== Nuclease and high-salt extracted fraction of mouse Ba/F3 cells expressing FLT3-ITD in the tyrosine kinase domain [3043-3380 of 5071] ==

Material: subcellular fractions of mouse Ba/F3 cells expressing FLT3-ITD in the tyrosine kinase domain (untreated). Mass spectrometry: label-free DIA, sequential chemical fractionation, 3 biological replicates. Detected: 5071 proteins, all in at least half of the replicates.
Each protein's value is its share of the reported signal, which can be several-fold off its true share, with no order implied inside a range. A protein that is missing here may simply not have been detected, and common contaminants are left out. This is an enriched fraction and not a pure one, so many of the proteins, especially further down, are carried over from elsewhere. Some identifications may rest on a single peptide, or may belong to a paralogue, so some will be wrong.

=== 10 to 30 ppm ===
* 2410004B18Rik
* Aars2 – Alanine--tRNA ligase, mitochondrial | annotated in: mitochondrion
* Abca2 – ATP-binding cassette sub-family A member 2 | annotated in: endosome membrane and lysosome
* Abi1 – Abl interactor 1 | annotated in: cytoplasm and nucleus
* Actr10 – Actin-related protein 10 | annotated in: cytoplasm and cytoskeleton
* Adam17 – Disintegrin and metalloproteinase domain-containing protein 17 | annotated in: cell membrane and secreted
* Aff1 – AF4/FMR2 family member 1 | annotated in: nucleus
* Aff3 – AF4/FMR2 family member 3 | annotated in: nucleus
* Aff4 – AF4/FMR2 family member 4 | annotated in: nucleus and chromosome
* Agpat3 – 1-acyl-sn-glycerol-3-phosphate acyltransferase gamma | annotated in: endoplasmic reticulum and nucleus
* Alg11 – GDP-Man:Man(3)GlcNAc(2)-PP-Dol alpha-1,2-mannosyltransferase | annotated in: endoplasmic reticulum
* Angptl2 – Angiopoietin-related protein 2 | annotated in: secreted
* Ankrd11 – Ankyrin repeat domain-containing protein 11 | annotated in: nucleus
* Ap1s1 – AP-1 complex subunit sigma-1A | annotated in: Golgi and cytoplasmic vesicle membrane
* Aptx – Aprataxin | annotated in: nucleus and nucleoplasm
* Arel1 – Apoptosis-resistant E3 ubiquitin protein ligase 1
* Arhgap10 – Rho GTPase-activating protein 10 | annotated in: cytoplasm and perinuclear region
* Arrdc1 – Arrestin domain-containing protein 1 | annotated in: cell membrane
* Asxl1 – Polycomb group protein ASXL1 | annotated in: nucleus
* Atp1a3 – Sodium/potassium-transporting ATPase subunit alpha-3 | annotated in: cell membrane
* Atp6ap1 – V-type proton ATPase subunit S1 | annotated in: endoplasmic reticulum and cytoplasmic vesicle
* Atp6ap2 – Renin receptor | annotated in: endoplasmic reticulum and lysosome
* Atp6v1f – V-type proton ATPase subunit F | annotated in: cytoplasmic vesicle and secretory vesicle
* Atxn2 – Ataxin-2 | annotated in: cytoplasm
* B4gat1 – Beta-1,4-glucuronyltransferase 1 | annotated in: Golgi
* Babam2 – BRISC and BRCA1-A complex member 2 | annotated in: cytoplasm and nucleus
* Bag5 – BAG family molecular chaperone regulator 5
* Bag6 – Large proline-rich protein BAG6 | annotated in: cytoplasm and cytosol
* Bap1 – Ubiquitin carboxyl-terminal hydrolase BAP1 | annotated in: cytoplasm and nucleus
* Bcorl1 – BCL-6 corepressor-like protein 1 | annotated in: nucleus
* Bnip3l – BCL2/adenovirus E1B 19 kDa protein-interacting protein 3-like | annotated in: nucleus and endoplasmic reticulum
* Brcc3 – Lys-63-specific deubiquitinase BRCC36 | annotated in: nucleus and cytoplasm
* Brpf3 – Bromodomain and PHD finger-containing protein 3 | annotated in: nucleus
* Capns1 – Calpain small subunit 1 | annotated in: cytoplasm and cell membrane
* Casd1 – N-acetylneuraminate (7)9-O-acetyltransferase | annotated in: Golgi
* Cask – Peripheral plasma membrane protein CASK | annotated in: nucleus and cytoplasm
* Ccdc167 – Coiled-coil domain-containing protein 167 | annotated in: membrane
* Ccdc51 – Mitochondrial potassium channel | annotated in: mitochondrion
* Ccnl2 – Cyclin-L2 | annotated in: nucleus and nucleoplasm
* Cd2ap – CD2-associated protein | annotated in: cytoplasm and cytoskeleton
* Cdca3 – Cell division cycle-associated protein 3 | annotated in: cytoplasm and cytosol
* Cfdp1 – Craniofacial development protein 1 | annotated in: chromosome and centromere
* Chchd1 – Small ribosomal subunit protein mS37 | annotated in: mitochondrion and nucleus
* Chchd2 – Coiled-coil-helix-coiled-coil-helix domain-containing protein 2 | annotated in: nucleus and mitochondrion
* Chst12 – Carbohydrate sulfotransferase 12 | annotated in: Golgi
* Clasp1 – CLIP-associating protein 1 | annotated in: cytoplasm and cytoskeleton
* Cluh – Clustered mitochondria protein homolog | annotated in: cytoplasm and cytoplasmic granule
* Cmc2 – COX assembly mitochondrial protein 2 homolog | annotated in: mitochondrion
* Coa5 – Cytochrome c oxidase assembly factor 5
* Commd3 – COMM domain-containing protein 3 | annotated in: cytoplasm and nucleus
* Copg2 – Coatomer subunit gamma-2 | annotated in: cytoplasm and cytosol
* Cops3 – COP9 signalosome complex subunit 3 | annotated in: cytoplasm and nucleus
* Coq5 – 2-methoxy-6-polyprenyl-1,4-benzoquinol methylase, mitochondrial | annotated in: mitochondrion
* Coq6 – Ubiquinone biosynthesis monooxygenase COQ6, mitochondrial | annotated in: mitochondrion and Golgi
* Cox16 – Cytochrome c oxidase assembly protein COX16 homolog, mitochondrial | annotated in: mitochondrion
* Cox18 – Cytochrome c oxidase assembly protein COX18, mitochondrial | annotated in: mitochondrion
* Cox6a1 – Cytochrome c oxidase subunit 6A1, mitochondrial | annotated in: mitochondrion
* Cox6b1 – Cytochrome c oxidase subunit 6B1 | annotated in: mitochondrion
* Cyp2d10 – Cytochrome P450 2D10 | annotated in: endoplasmic reticulum and microsome membrane
* D8Ertd738e – Leydig cell tumor 10 kDa protein homolog
* D930020B18Rik – RIKEN cDNA D930020B18 gene
* Dhrs13 – Dehydrogenase/reductase SDR family member 13 | annotated in: secreted
* Dhx29 – ATP-dependent RNA helicase DHX29 | annotated in: cytoplasm
* Diaph3 – Protein diaphanous homolog 3 | annotated in: cytoplasm and nucleus
* E2f6 – Transcription factor E2F6 | annotated in: nucleus
* Eaf1 – ELL-associated factor 1 | annotated in: nucleus and cajal body
* Efr3a – Protein EFR3 homolog A | annotated in: cell membrane and cytoplasm
* Eif1 – Eukaryotic translation initiation factor 1 | annotated in: cytoplasm
* Eif2d – Eukaryotic translation initiation factor 2D | annotated in: cytoplasm
* Eif4e2 – Eukaryotic translation initiation factor 4E type 2 | annotated in: cytoplasm and p-body
* Eif4g3 – Eukaryotic translation initiation factor 4 gamma 3
* Eif5 – Eukaryotic translation initiation factor 5 | annotated in: cytoplasm
* Eloc – Elongin-C | annotated in: nucleus
* Eml3 – Echinoderm microtubule-associated protein-like 3 | annotated in: cytoplasm and cytoskeleton
* Engase – Cytosolic endo-beta-N-acetylglucosaminidase | annotated in: cytoplasm and cytosol
* Enkd1 – Enkurin domain-containing protein 1 | annotated in: cytoplasm and cytoskeleton
* Ep300 – Histone acetyltransferase p300 | annotated in: cytoplasm and nucleus
* Epc2 – Enhancer of polycomb homolog 2 | annotated in: nucleus
* Eps15l1 – Epidermal growth factor receptor substrate 15-like 1 | annotated in: cell membrane and nucleus
* Ercc4 – DNA repair endonuclease XPF | annotated in: nucleus and chromosome
* Ergic2 – Endoplasmic reticulum-Golgi intermediate compartment protein 2 | annotated in: endoplasmic reticulum and Golgi
* Ergic3 – Endoplasmic reticulum-Golgi intermediate compartment protein 3 | annotated in: endoplasmic reticulum and Golgi
* Espl1 – Separin | annotated in: cytoplasm and nucleus
* Etfdh – Electron transfer flavoprotein-ubiquinone oxidoreductase, mitochondrial | annotated in: mitochondrion
* Evi2b – Protein EVI2B | annotated in: membrane
* Exoc2 – Exocyst complex component 2 | annotated in: midbody and midbody ring
* Exoc4 – Exocyst complex component 4 | annotated in: midbody and midbody ring
* Ext2 – Exostosin-2 | annotated in: Golgi and endoplasmic reticulum
* Fam20b – Glycosaminoglycan xylosylkinase | annotated in: Golgi
* Fam32a – Protein FAM32A | annotated in: nucleus
* Fam3a – Protein FAM3A | annotated in: secreted
* Fam49b
* Fbxo11 – F-box only protein 11 | annotated in: nucleus and chromosome
* Fcf1 – rRNA-processing protein FCF1 homolog | annotated in: nucleus and nucleolus
* Fes – Tyrosine-protein kinase Fes/Fps | annotated in: cytoplasm and cytosol
* Flii – Protein flightless-1 homolog | annotated in: nucleus and cytoplasm
* Fmc1 – Protein FMC1 homolog | annotated in: mitochondrion
* Fxyd5 – FXYD domain-containing ion transport regulator 5 | annotated in: cell membrane and basolateral cell membrane
* G2e3 – G2/M phase-specific E3 ubiquitin-protein ligase | annotated in: nucleus and nucleolus
* Gart – Trifunctional purine biosynthetic protein adenosine-3
* Gba2 – Non-lysosomal glucosylceramidase | annotated in: endoplasmic reticulum and Golgi
* Gbf1 – Golgi-specific brefeldin A-resistance guanine nucleotide exchange factor 1 | annotated in: Golgi and endoplasmic reticulum
* Gda – Guanine deaminase
* Get4 – Golgi to ER traffic protein 4 homolog | annotated in: cytoplasm and cytosol
* Gins1 – DNA replication complex GINS protein PSF1 | annotated in: nucleus and chromosome
* Gins3 – DNA replication complex GINS protein PSF3 | annotated in: nucleus and chromosome
* Glce – D-glucuronyl C5-epimerase | annotated in: Golgi
* Gm6133
* Gmfb – Glia maturation factor beta
* Gnptab – N-acetylglucosamine-1-phosphotransferase subunits alpha/beta | annotated in: Golgi
* Golga3 – Golgin subfamily A member 3 | annotated in: cytoplasm and Golgi
* Golim4 – Golgi integral membrane protein 4 | annotated in: Golgi and endosome membrane
* Gps1 – COP9 signalosome complex subunit 1 | annotated in: cytoplasm and nucleus
* Gtf2a1 – Transcription initiation factor IIA subunit 1 | annotated in: nucleus
* Gtf2a2 – Transcription initiation factor IIA subunit 2 | annotated in: nucleus
* Gtf2e1 – General transcription factor IIE subunit 1 | annotated in: nucleus
* Gtf2f1 – General transcription factor IIF subunit 1 | annotated in: nucleus
* Gtse1 – G2 and S phase-expressed protein 1 | annotated in: cytoplasm and cytoskeleton
* H2-D1
* Hdac3 – Histone deacetylase 3 | annotated in: nucleus and chromosome
* Hexim1 – Protein HEXIM1 | annotated in: nucleus and cytoplasm
* Hmbox1 – Homeobox-containing protein 1 | annotated in: nucleus and cytoplasm
* Hmgxb4
* Hprt1 – Hypoxanthine-guanine phosphoribosyltransferase | annotated in: cytoplasm
* Hscb – Iron-sulfur cluster co-chaperone protein HscB | annotated in: cytoplasm and mitochondrion
* Ice2 – Little elongation complex subunit 2 | annotated in: nucleus
* Idh1 – Isocitrate dehydrogenase [NADP] cytoplasmic | annotated in: cytoplasm and cytosol
* Ifitm3 – Interferon-induced transmembrane protein 3 | annotated in: cell membrane and late endosome membrane
* Ikbip – Inhibitor of nuclear factor kappa-B kinase-interacting protein | annotated in: endoplasmic reticulum
* Ikzf5 – Zinc finger protein Pegasus | annotated in: nucleus
* Impad1
* Inf2 – Inverted formin-2 | annotated in: cytoplasm and perinuclear region
* Ing2 – Inhibitor of growth protein 2 | annotated in: nucleus
* Ints6l – Integrator complex subunit 6-like
* Irf2bp1 – Interferon regulatory factor 2-binding protein 1 | annotated in: nucleus
* Irgm1 – Immunity-related GTPase family M protein 1 | annotated in: Golgi and cell membrane
* Isoc2a – Isochorismatase domain-containing protein 2A | annotated in: cytoplasm and nucleus
* Itgb3bp – Centromere protein R | annotated in: nucleus and chromosome
* Itprid2 – Protein ITPRID2 | annotated in: cytoplasm
* Kansl2 – KAT8 regulatory NSL complex subunit 2 | annotated in: nucleus and mitochondrion
* Kdm7a – Lysine-specific demethylase 7A | annotated in: nucleus
* Kdsr – 3-ketodihydrosphingosine reductase | annotated in: endoplasmic reticulum
* Kifc1 – Kinesin-like protein KIFC1 | annotated in: nucleus and cytoplasm
* Kpna6 – Importin subunit alpha-7 | annotated in: cytoplasm
* Lap3 – Cytosol aminopeptidase | annotated in: cytoplasm
* Leng1 – Leukocyte receptor cluster member 1 homolog
* Lima1 – LIM domain and actin-binding protein 1 | annotated in: cytoplasm and cell junction
* Lin9 – Protein lin-9 homolog | annotated in: nucleus and nucleoplasm
* Lipt1 – Lipoyl amidotransferase LIPT1, mitochondrial | annotated in: mitochondrion
* Lipt2 – Octanoyl-[acyl-carrier-protein]:protein N-octanoyltransferase LIPT2, mitochondrial | annotated in: mitochondrion
* Lrif1 – Ligand-dependent nuclear receptor-interacting factor 1 | annotated in: chromosome and nucleus
* Lrrc8c – Volume-regulated anion channel subunit LRRC8C | annotated in: cell membrane and endoplasmic reticulum
* Lsm14b – Protein LSM14 homolog B | annotated in: cytoplasm and cytoplasmic ribonucleoprotein granule
* Lyn – Tyrosine-protein kinase Lyn | annotated in: cell membrane and nucleus
* Maco1 – Macoilin | annotated in: rough endoplasmic reticulum membrane and nucleus
* Malsu1 – Mitochondrial assembly of ribosomal large subunit protein 1 | annotated in: mitochondrion
* Manba – Beta-mannosidase | annotated in: lysosome
* Map1s – Microtubule-associated protein 1S | annotated in: nucleus and cytoplasm
* Map7d1 – MAP7 domain-containing protein 1 | annotated in: cytoplasm and cytoskeleton
* Mboat1 – Membrane-bound glycerophospholipid O-acyltransferase 1 | annotated in: endoplasmic reticulum
* Mcm10 – Protein MCM10 homolog | annotated in: nucleus
* Mcoln3 – Mucolipin-3 | annotated in: early endosome membrane and late endosome membrane
* Mcph1 – Microcephalin | annotated in: cytoplasm and cytoskeleton
* Mcrs1 – Microspherule protein 1 | annotated in: nucleus and nucleolus
* Med12 – Mediator of RNA polymerase II transcription subunit 12 | annotated in: nucleus
* Med13 – Mediator of RNA polymerase II transcription subunit 13 | annotated in: nucleus
* Med4 – Mediator of RNA polymerase II transcription subunit 4 | annotated in: nucleus
* Med6 – Mediator of RNA polymerase II transcription subunit 6 | annotated in: nucleus
* Mettl15 – 12S rRNA N(4)-cytidine methyltransferase METTL15 | annotated in: mitochondrion
* Mettl16 – RNA N(6)-adenosine-methyltransferase METTL16 | annotated in: nucleus and cytoplasm
* Micall2 – MICAL-like protein 2 | annotated in: cell membrane and cell junction
* Mipep – Mitochondrial intermediate peptidase | annotated in: mitochondrion
* Mis12 – Protein MIS12 homolog | annotated in: chromosome and centromere
* Mlxip – MLX-interacting protein | annotated in: cytoplasm and nucleus
* Mmgt2 – Membrane magnesium transporter 2 | annotated in: Golgi and early endosome membrane
* Mmtag2 – Multiple myeloma tumor-associated protein 2 homolog
* Mocs1 – Molybdenum cofactor biosynthesis protein 1
* Mov10 – Putative helicase MOV-10 | annotated in: cytoplasm and p-body
* Mpnd – MPN domain-containing protein
* Mpst – 3-mercaptopyruvate sulfurtransferase | annotated in: cytoplasm and mitochondrion
* Mrpl44 – Large ribosomal subunit protein mL44 | annotated in: mitochondrion
* Mrpl54 – Large ribosomal subunit protein mL54 | annotated in: mitochondrion
* Msh3 – DNA mismatch repair protein Msh3
* Mtmr3 – Phosphatidylinositol-3,5-bisphosphate 3-phosphatase MTMR3 | annotated in: cytoplasm and cytosol
* Mtor – Serine/threonine-protein kinase mTOR | annotated in: lysosome and endoplasmic reticulum
* Myb – Transcriptional activator Myb | annotated in: nucleus
* Myc – Myc proto-oncogene protein | annotated in: nucleus and nucleoplasm
* Myo5a – Unconventional myosin-Va
* Naa25 – N-alpha-acetyltransferase 25, NatB auxiliary subunit | annotated in: cytoplasm
* Nagpa – N-acetylglucosamine-1-phosphodiester alpha-N-acetylglucosaminidase | annotated in: Golgi
* Ndst1 – Bifunctional heparan sulfate N-deacetylase/N-sulfotransferase 1 | annotated in: Golgi
* Ndufaf2 – NADH dehydrogenase [ubiquinone] 1 alpha subcomplex assembly factor 2 | annotated in: mitochondrion
* Nemf – Ribosome quality control complex subunit NEMF | annotated in: cytoplasm and cytosol
* Nme6 – Nucleoside diphosphate kinase 6
* Nmi – N-myc-interactor | annotated in: cytoplasm and nucleus
* Notch2 – Neurogenic locus notch homolog protein 2 | annotated in: cell membrane and nucleus
* Nr2c1 – Nuclear receptor subfamily 2 group C member 1 | annotated in: nucleus and pml body
* Nt5dc3 – 5'-nucleotidase domain-containing protein 3
* Ntmt1 – N-terminal Xaa-Pro-Lys N-methyltransferase 1 | annotated in: nucleus
* Nudt6 – Nucleoside diphosphate-linked moiety X motif 6 | annotated in: cytoplasm and nucleus
* Nufip2 – FMR1-interacting protein NUFIP2 | annotated in: nucleus and cytoplasm
* Ola1 – Obg-like ATPase 1 | annotated in: cytoplasm and nucleus
* Olr1 – Oxidized low-density lipoprotein receptor 1 | annotated in: cell membrane and membrane raft
* P2rx1 – P2X purinoceptor 1 | annotated in: cell membrane
* Parp16 – Protein mono-ADP-ribosyltransferase PARP16 | annotated in: endoplasmic reticulum
* Pars2 – Probable proline--tRNA ligase, mitochondrial | annotated in: mitochondrion
* Paxip1 – PAX-interacting protein 1 | annotated in: nucleus and chromosome
* Pbdc1 – Protein PBDC1
* Pcbd2 – Pterin-4-alpha-carbinolamine dehydratase 2
* Pccb – Propionyl-CoA carboxylase beta chain, mitochondrial | annotated in: mitochondrion
* Pced1b – PC-esterase domain-containing protein 1B
* Pdf – Peptide deformylase, mitochondrial | annotated in: mitochondrion
* Pdlim5 – PDZ and LIM domain protein 5 | annotated in: postsynaptic density and presynapse
* Pecr – Peroxisomal trans-2-enoyl-CoA reductase | annotated in: peroxisome
* Pex26 – Peroxisome assembly protein 26 | annotated in: peroxisome
* Pex3 – Peroxisomal biogenesis factor 3 | annotated in: peroxisome
* Pex5 – Peroxisomal targeting signal 1 receptor | annotated in: cytoplasm and cytosol
* Phc1 – Polyhomeotic-like protein 1 | annotated in: nucleus
* Phgdh – D-3-phosphoglycerate dehydrogenase
* Pigu – GPI-anchor transamidase component PIGU | annotated in: endoplasmic reticulum
* Pimreg – Protein PIMREG | annotated in: nucleus and nucleolus
* Plcb2 – 1-phosphatidylinositol 4,5-bisphosphate phosphodiesterase beta-2
* Plcb3 – 1-phosphatidylinositol 4,5-bisphosphate phosphodiesterase beta-3 | annotated in: cytoplasm and membrane
* Plekha5
* Pole2 – DNA polymerase epsilon subunit 2 | annotated in: nucleus
* Polr3a
* Polr3f – DNA-directed RNA polymerase III subunit RPC6 | annotated in: nucleus
* Pot1 – Protection of telomeres protein 1 | annotated in: nucleus and chromosome
* Ppip5k2 – Inositol hexakisphosphate and diphosphoinositol-pentakisphosphate kinase 2 | annotated in: cytoplasm and cytosol
* Ppp3ca – Protein phosphatase 3 catalytic subunit alpha | annotated in: cytoplasm and cell membrane
* Prkra – Interferon-inducible double-stranded RNA-dependent protein kinase activator A | annotated in: cytoplasm and perinuclear region
* Prmt5 – Protein arginine N-methyltransferase 5 | annotated in: cytoplasm and nucleus
* Prorsd1 – Prolyl-tRNA synthetase associated domain-containing protein 1
* Prps2 – Ribose-phosphate pyrophosphokinase 2
* Prr12 – Proline-rich protein 12 | annotated in: nucleus and postsynaptic density
* Psma7 – Proteasome subunit alpha type-7 | annotated in: cytoplasm and nucleus
* Psmb6 – Proteasome subunit beta type-6 | annotated in: cytoplasm and nucleus
* Psmb7 – Proteasome subunit beta type-7 | annotated in: cytoplasm and nucleus
* Psmc3ip – Homologous-pairing protein 2 homolog | annotated in: nucleus
* Psmd13 – 26S proteasome non-ATPase regulatory subunit 13
* Psmd3 – 26S proteasome non-ATPase regulatory subunit 3
* Psmd6 – 26S proteasome non-ATPase regulatory subunit 6
* Pxylp1 – 2-phosphoxylose phosphatase 1 | annotated in: Golgi
* Pym1 – Partner of Y14 and mago | annotated in: cytoplasm and nucleus
* Rab11fip1 – Rab11 family-interacting protein 1 | annotated in: recycling endosome and cytoplasmic vesicle
* Rab5b – Ras-related protein Rab-5B | annotated in: cell membrane and early endosome membrane
* Rars
* Rassf1 – Ras association domain-containing protein 1 | annotated in: cytoplasm and cytoskeleton
* Rbms1 – RNA-binding motif, single-stranded-interacting protein 1 | annotated in: nucleus
* Rbx1 – E3 ubiquitin-protein ligase RBX1 | annotated in: cytoplasm and nucleus
* Rdh12 – Retinol dehydrogenase 12
* Reep3 – Receptor expression-enhancing protein 3 | annotated in: endoplasmic reticulum
* Retsat – All-trans-retinol 13,14-reductase | annotated in: endoplasmic reticulum
* Ric8b – Chaperone Ric-8B | annotated in: cytoplasm and cell cortex
* Rnf213 – E3 ubiquitin-protein ligase RNF213 | annotated in: cytoplasm and cytosol
* Rnmt – mRNA cap guanine-N(7) methyltransferase | annotated in: nucleus
* Rpap3 – RNA polymerase II-associated protein 3
* Rpf1 – Ribosome production factor 1 | annotated in: nucleus and nucleolus
* Rps6ka1 – Ribosomal protein S6 kinase alpha-1 | annotated in: nucleus and cytoplasm
* Rps6ka4 – Ribosomal protein S6 kinase alpha-4 | annotated in: nucleus
* Rsl24d1 – Probable ribosome biogenesis protein RLP24 | annotated in: nucleus and nucleolus
* Rtfdc1
* Rtn4ip1 – NAD(P)H oxidoreductase RTN4IP1, mitochondrial | annotated in: mitochondrion
* Rxrb – Retinoic acid receptor RXR-beta | annotated in: nucleus and cytoplasm
* Saraf – Store-operated calcium entry-associated regulatory factor | annotated in: endoplasmic reticulum
* Scap – Sterol regulatory element-binding protein cleavage-activating protein | annotated in: endoplasmic reticulum and Golgi
* Scel – Sciellin | annotated in: cytoplasm and membrane
* Sec23a – Protein transport protein Sec23A | annotated in: cytoplasmic vesicle and copii-coated vesicle membrane
* Senp1 – Sentrin-specific protease 1 | annotated in: nucleus and cytoplasm
* Sep-08
* Sh3bgrl – Adapter Sh3bgrl | annotated in: cytoplasm and cytosol
* Sh3kbp1 – SH3 domain-containing kinase-binding protein 1 | annotated in: cytoplasm and cytoskeleton
* Shoc2 – Leucine-rich repeat protein SHOC-2 | annotated in: cytoplasm and nucleus
* Shprh – E3 ubiquitin-protein ligase SHPRH
* Sigmar1 – Sigma non-opioid intracellular receptor 1 | annotated in: nucleus and cytoplasmic vesicle
* Sipa1 – Signal-induced proliferation-associated protein 1 | annotated in: nucleus and cytoplasm
* Sirt6 – NAD-dependent protein deacylase sirtuin-6 | annotated in: nucleus and chromosome
* Slbp – Histone RNA hairpin-binding protein | annotated in: cytoplasm and nucleus
* Slc22a3 – Solute carrier family 22 member 3 | annotated in: cell membrane and apical cell membrane
* Slc25a16 – Solute carrier family 25 member 16 | annotated in: mitochondrion
* Slc35c1 – GDP-fucose transporter 1 | annotated in: Golgi
* Slc7a11 – Cystine/glutamate transporter | annotated in: cell membrane and cell projection
* Snrpb – Small nuclear ribonucleoprotein-associated protein B | annotated in: cytoplasm and cytosol
* Sntb2 – Beta-2-syntrophin | annotated in: membrane and cytoplasmic vesicle
* Snx14 – Sorting nexin-14 | annotated in: lysosome and late endosome membrane
* Sp100 – Nuclear autoantigen Sp-100 | annotated in: nucleus and pml body
* Spast – Spastin | annotated in: membrane and endoplasmic reticulum
* Spc24 – Kinetochore protein Spc24 | annotated in: nucleus and chromosome
* Spp1 – Osteopontin | annotated in: secreted
* Srd5a3 – Polyprenal reductase | annotated in: endoplasmic reticulum
* Srek1ip1 – Protein SREK1IP1
* St3gal1 – CMP-N-acetylneuraminate-beta-galactosamide-alpha-2,3-sialyltransferase 1 | annotated in: Golgi and secreted
* Stk10 – Serine/threonine-protein kinase 10 | annotated in: cell membrane
* Stx18 – Syntaxin-18 | annotated in: endoplasmic reticulum and Golgi
* Stxbp2 – Syntaxin-binding protein 2
* Stxbp3 – Syntaxin-binding protein 3 | annotated in: cytoplasm and cytosol
* Surf4 – Surfeit locus protein 4 | annotated in: endoplasmic reticulum and Golgi
* Syvn1 – E3 ubiquitin-protein ligase synoviolin | annotated in: endoplasmic reticulum
* Tada1 – Transcriptional adapter 1 | annotated in: nucleus
* Taf12 – Transcription initiation factor TFIID subunit 12 | annotated in: nucleus
* Tbrg1 – Transforming growth factor beta regulator 1 | annotated in: nucleus
* Tceanc2 – Transcription elongation factor A N-terminal and central domain-containing protein 2 | annotated in: nucleus
* Tent2 – Poly(A) RNA polymerase GLD2 | annotated in: cytoplasm and nucleus
* Tex264 – Testis-expressed protein 264 homolog | annotated in: endoplasmic reticulum and cytoplasmic vesicle
* Tfap4
* Tigd2 – Tigger transposable element-derived protein 2 | annotated in: nucleus
* Tinf2 – TERF1-interacting nuclear factor 2 | annotated in: nucleus and chromosome
* Tlk1 – Serine/threonine-protein kinase tousled-like 1 | annotated in: nucleus
* Tnfaip8 – Tumor necrosis factor alpha-induced protein 8 | annotated in: cytoplasm
* Trpv2 – Transient receptor potential cation channel subfamily V member 2 | annotated in: cell membrane and cytoplasm
* Ttc13
* Ttc39b – Tetratricopeptide repeat protein 39B
* Tysnd1 – Peroxisomal leader peptide-processing protease | annotated in: peroxisome
* Ufc1 – Ubiquitin-fold modifier-conjugating enzyme 1
* Uhrf1bp1l
* Upf3b
* Usf1 – Upstream stimulatory factor 1 | annotated in: nucleus
* Usp16 – Ubiquitin carboxyl-terminal hydrolase 16 | annotated in: nucleus and cytoplasm
* Uxt – Protein UXT | annotated in: cytoplasm and nucleus
* Vamp4 – Vesicle-associated membrane protein 4 | annotated in: Golgi
* Vmp1 – Vacuole membrane protein 1 | annotated in: endoplasmic reticulum and cell membrane
* Wars
* Wars2 – Tryptophan--tRNA ligase, mitochondrial | annotated in: mitochondrion
* Washc2 – WASH complex subunit 2 | annotated in: early endosome membrane and cell membrane
* Wdfy4 – WD repeat- and FYVE domain-containing protein 4 | annotated in: early endosome and endoplasmic reticulum
* Wdr55 – WD repeat-containing protein 55 | annotated in: nucleus and nucleolus
* Wdr74 – WD repeat-containing protein 74 | annotated in: nucleus and nucleolus
* Zbtb7b – Zinc finger and BTB domain-containing protein 7B | annotated in: nucleus
* Zcchc17 – Zinc finger CCHC domain-containing protein 17 | annotated in: nucleus and nucleolus
* Zdhhc17 – Palmitoyltransferase ZDHHC17 | annotated in: Golgi and cytoplasmic vesicle membrane
* Zfp62 – Zinc finger protein 62 | annotated in: nucleus
* Zfp64 – Zinc finger protein 64 | annotated in: nucleus
* Zfp646 – Zinc finger protein 646
* Zhx1 – Zinc fingers and homeoboxes protein 1 | annotated in: nucleus
* Zhx2 – Zinc fingers and homeoboxes protein 2 | annotated in: nucleus
* Zmat3 – Zinc finger matrin-type protein 3 | annotated in: nucleus and nucleolus
* Znf367 – Zinc finger protein 367 | annotated in: nucleus
* Znf598 – E3 ubiquitin-protein ligase ZNF598 | annotated in: cytoplasm and cytosol